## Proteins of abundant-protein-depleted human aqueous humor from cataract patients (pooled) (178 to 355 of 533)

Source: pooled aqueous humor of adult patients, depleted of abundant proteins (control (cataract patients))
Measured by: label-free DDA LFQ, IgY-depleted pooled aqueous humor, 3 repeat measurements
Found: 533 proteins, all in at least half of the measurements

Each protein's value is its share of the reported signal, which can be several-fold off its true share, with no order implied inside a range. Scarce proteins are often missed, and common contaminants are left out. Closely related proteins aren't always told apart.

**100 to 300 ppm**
Target of Nesh-SH3 (ABI3BP) [Q7Z7G0]; Actin, cytoplasmic 1 (ACTB/ACTG2/ACTA1/…) [P60709]; Actin, cytoplasmic 2 (ACTG1) [P63261]; Agrin (AGRN) [O00468]; Aldehyde dehydrogenase, dimeric NADP-preferring (ALDH3A1) [P30838]; Fructose-bisphosphate aldolase A (ALDOA) [P04075]; Fructose-bisphosphate aldolase C (ALDOC) [P09972]; Apolipoprotein C-III (APOC3) [P02656]; Apolipoprotein D (APOD) [P05090]; V-type proton ATPase subunit S1 (ATP6AP1) [Q15904]; Complement C4-B (C4B) [P0C0L5]; C4b-binding protein alpha chain (C4BPA) [P04003]; Complement C5 (C5) [P01031]; Complement component C8 alpha chain (C8A) [P07357]; Complement component C8 beta chain (C8B) [P07358]; Complement component C8 gamma chain (C8G) [P07360]; Carbonic anhydrase 2 (CA2) [P00918]; Cell adhesion molecule 4 (CADM4) [Q8NFZ8]; Calreticulin (CALR) [P27797]; Cocaine- and amphetamine-regulated transcript protein (CARTPT) [Q16568]; CD44 antigen (CD44) [P16070].
Chromogranin-A (CHGA) [P10645]; Secretogranin-1 (CHGB) [P05060]; Collagen alpha-2(I) chain (COL1A2) [P08123]; Collagen alpha-1(VI) chain (COL6A1) [P12109]; Collagen alpha-1(IX) chain (COL9A1) [P20849]; Collectin-12 (COLEC12) [Q5KU26]; Carboxypeptidase Q (CPQ) [Q9Y646]; Protein CREG1 (CREG1) [O75629]; Alpha-crystallin A chain (CRYAA) [P02489]; Beta-crystallin B3 (CRYBB3) [P26998]; Procathepsin L (CTSL) [P07711]; Cathepsin Z (CTSZ) [Q9UBR2]; Decorin (DCN) [P07585]; Deoxyribonuclease-2-alpha (DNASE2) [O00115]; Desmocollin-2 (DSC2) [Q02487]; Desmoplakin (DSP) [P15924]; Coagulation factor IX (F9) [P00740]; Fibulin-1 (FBLN1) [P23142]; Fibroblast growth factor receptor 1 (FGFR1) [P11362]; Fibronectin (FN1) [P02751]; Polypeptide N-acetylgalactosaminyltransferase 2 (GALNT2) [Q10471].
Glyceraldehyde-3-phosphate dehydrogenase (GAPDH) [P04406]; Golgi integral membrane protein 4 (GOLIM4) [O00461]; Glucose-6-phosphate isomerase (GPI) [P06744]; Prosaposin receptor GPR37 (GPR37) [O15354]; Glutathione synthetase (GSS) [P48637]; Hemoglobin subunit alpha (HBA1) [P69905]; Hepatocyte growth factor activator serine protease (HGFAC) [Q04756]; Heat shock protein beta-1 (HSPB1) [P04792]; Iduronate 2-sulfatase (IDS) [P22304]; Insulin-like growth factor 2 (IGF2) [P01344]; Insulin-like growth factor-binding protein complex acid labile subunit (IGFALS) [P35858]; Insulin-like growth factor-binding protein 5 (IGFBP5) [P24593]; Immunoglobulin heavy constant gamma 4 (IGHG4) [P01861]; Lysosome-associated membrane glycoprotein 1 (LAMP1) [P11279]; L-lactate dehydrogenase A chain (LDHA) [P00338]; Galectin-1 (LGALS1) [P09382]; Ly6/PLAUR domain-containing protein 3 (LYPD3) [O95274]; Malate dehydrogenase, cytoplasmic (MDH1) [P40925]; Multiple epidermal growth factor-like domains protein 10 (MEGF10) [Q96KG7]; Microfibril-associated glycoprotein 4 (MFAP4) [P55083]; Macrophage migration inhibitory factor (MIF) [P14174].
72 kDa type IV collagenase (MMP2) [P08253]; Hepatocyte growth factor-like protein (MST1/MST1L) [P26927]; Protein kinase C-binding protein NELL2 (NELL2) [Q99435]; Neogenin (NEO1) [Q92859]; Neurexin-3 (NRXN3) [Q9Y4C0]; Alpha-1-acid glycoprotein 2 (ORM2) [P19652]; Parkinson disease protein 7 (PARK7) [Q99497]; Procollagen C-endopeptidase enhancer 1 (PCOLCE) [Q15113]; Phosphoglycerate kinase 1 (PGK1) [P00558]; Putative phospholipase B-like 2 (PLBD2) [Q8NHP8]; Serum paraoxonase/arylesterase 1 (PON1) [P27169]; Peptidyl-prolyl cis-trans isomerase A (PPIA) [P62937]; Vitamin K-dependent protein S (PROS1) [P07225]; Receptor-type tyrosine-protein phosphatase zeta (PTPRZ1) [P23471]; Sulfhydryl oxidase 1 (QSOX1) [O00391]; Retbindin (RTBDN) [Q9BSG5]; Protein S100-A9 (S100A9) [P06702]; 45 kDa calcium-binding protein (SDF4) [Q9BRK5]; Kallistatin (SERPINA4) [P29622]; Alpha-2-antiplasmin (SERPINF2) [P08697]; Seizure 6-like protein (SEZ6L) [Q9BYH1].
Seizure 6-like protein 2 (SEZ6L2) [Q6UXD5]; Protein shisa-5 (SHISA5) [Q8N114]; Extracellular sulfatase Sulf-2 (SULF2) [Q8IWU5]; Transketolase (TKT) [P29401]; WAP four-disulfide core domain protein 2 (WFDC2) [Q14508].

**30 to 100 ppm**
Alpha-amylase 2B (AMY2B/AMY2A) [P19961]; Apolipoprotein C-II (APOC2) [P02655]; Arylsulfatase B (ARSB) [P15848]; Acid ceramidase (ASAH1) [Q13510]; Complement C1q subcomponent subunit C (C1QC) [P02747]; Complement C1q tumor necrosis factor-related protein 3 (C1QTNF3) [Q9BXJ4]; Carbonic anhydrase 1 (CA1) [P00915]; Cell adhesion molecule 3 (CADM3) [Q8N126]; CCN family member 2 (CCN2) [P29279]; Complement decay-accelerating factor (CD55) [P08174]; Cadherin-related family member 1 (CDHR1) [Q96JP9]; Cell adhesion molecule-related/down-regulated by oncogenes (CDON) [Q4KMG0]; Beta-Ala-His dipeptidase (CNDP1) [Q96KN2]; Cochlin (COCH) [O43405]; Collagen alpha-1(XXIII) chain (COL23A1) [Q86Y22]; Collagen alpha-3(VI) chain (COL6A3) [P12111]; Carboxypeptidase B2 (CPB2) [Q96IY4]; Macrophage colony-stimulating factor 1 (CSF1) [P09603]; Macrophage colony-stimulating factor 1 receptor (CSF1R) [P07333]; Cystatin-M (CST6) [Q15828]; Dipeptidyl peptidase 2 (DPP7) [Q9UHL4]; Augurin (ECRG4) [Q9H1Z8]; Ephrin-B2 (EFNB2) [P52799]; Coagulation factor X (F10) [P00742].
Fetuin-B (FETUB) [Q9UGM5]; Follistatin-related protein 3 (FSTL3) [O95633]; Follistatin-related protein 5 (FSTL5) [Q8N475]; Ganglioside GM2 activator (GM2A) [P17900]; Golgi membrane protein 1 (GOLM1) [Q8NBJ4]; Glutathione S-transferase P (GSTP1) [P09211]; Heat shock 70 kDa protein 13 (HSPA13) [P48723]; Endoplasmic reticulum chaperone BiP (HSPA5) [P11021]; Insulin-like growth factor-binding protein 3 (IGFBP3) [P17936]; Immunoglobulin alpha-2 heavy chain (IGHA2) [P0DOX2]; Immunoglobulin kappa variable 3-15 (IGKV3-15/IGKV3D-15/IGKV3D-7) [P01624]; Immunoglobulin kappa variable 3-20 (IGKV3-20/IGKV3D-20) [P01619]; Immunoglobulin lambda-1 light chain (IGLL5/IGLC1) [P0DOX8]; Interleukin-6 receptor subunit beta (IL6ST) [P40189]; Inter-alpha-trypsin inhibitor heavy chain H5 (ITIH5) [Q86UX2]; Immunoglobulin J chain (JCHAIN) [P01591]; Kallikrein-11 (KLK11) [Q9UBX7]; Plasma kallikrein (KLKB1) [P03952]; Neural cell adhesion molecule L1 (L1CAM) [P32004]; Neutrophil gelatinase-associated lipocalin (LCN2) [P80188]; L-lactate dehydrogenase B chain (LDHB) [P07195]; Galectin-7 (LGALS7) [P47929]; Vesicular integral-membrane protein VIP36 (LMAN2) [Q12907]; Prolow-density lipoprotein receptor-related protein 1 (LRP1) [Q07954].
Ly-6/neurotoxin-like protein 1 (LYNX1) [P0DP58]; Lymphatic vessel endothelial hyaluronic acid receptor 1 (LYVE1) [Q9Y5Y7]; Mannosyl-oligosaccharide 1,2-alpha-mannosidase IA (MAN1A1) [P33908]; Cell surface glycoprotein MUC18 (MCAM) [P43121]; Multiple epidermal growth factor-like domains protein 8 (MEGF8) [Q7Z7M0]; Microfibrillar-associated protein 2 (MFAP2) [P55001]; Alpha-N-acetylgalactosaminidase (NAGA) [P17050]; Neuroblastoma suppressor of tumorigenicity 1 (NBL1) [P41271]; Nectin-1 (NECTIN1) [Q15223]; Neuronal pentraxin-1 (NPTX1) [Q15818]; Pro-FMRFamide-related neuropeptide VF (NPVF) [Q9HCQ7]; Out at first protein homolog (OAF) [Q86UD1]; Oligodendrocyte-myelin glycoprotein (OMG) [P23515]; Peptidyl-glycine alpha-amidating monooxygenase (PAM) [P19021]; Protein disulfide-isomerase A3 (PDIA3) [P30101]; Proenkephalin-A (PENK) [P01210]; Polymeric immunoglobulin receptor (PIGR) [P01833]; Phosphoinositide-3-kinase-interacting protein 1 (PIK3IP1) [Q96FE7]; Pyruvate kinase PKM (PKM) [P14618]; Peroxiredoxin-1 (PRDX1) [Q06830]; Peroxiredoxin-2 (PRDX2) [P32119]; Prolargin (PRELP) [P51888]; Glucosidase 2 subunit beta (PRKCSH) [P14314]; Major prion protein (PRNP) [P04156].
Receptor-type tyrosine-protein phosphatase gamma (PTPRG) [P23470]; Ribonuclease 4 (RNASE4) [P34096]; Sec1 family domain-containing protein 2 (SCFD2) [Q8WU76]; Methanethiol oxidase (SELENBP1) [Q13228]; L-selectin (SELL) [P14151]; Semaphorin-4B (SEMA4B) [Q9NPR2]; Heparin cofactor 2 (SERPIND1) [P05546]; Sialate O-acetylesterase (SIAE) [Q9HAT2]; Amino acid transporter heavy chain SLC3A2 (SLC3A2) [P08195]; Antileukoproteinase (SLPI) [P03973]; Secreted Ly-6/uPAR-related protein 1 (SLURP1) [P55000]; Transforming growth factor beta-2 proprotein (TGFB2) [P61812]; Thymosin beta-4 (TMSB4X) [P62328]; 5,6-dihydroxyindole-2-carboxylic acid oxidase (TYRP1) [P17643]; V-set and transmembrane domain-containing protein 2A (VSTM2A) [Q8TAG5]; Xylosyltransferase 1 (XYLT1) [Q86Y38]; 14-3-3 protein zeta/delta (YWHAZ) [P63104].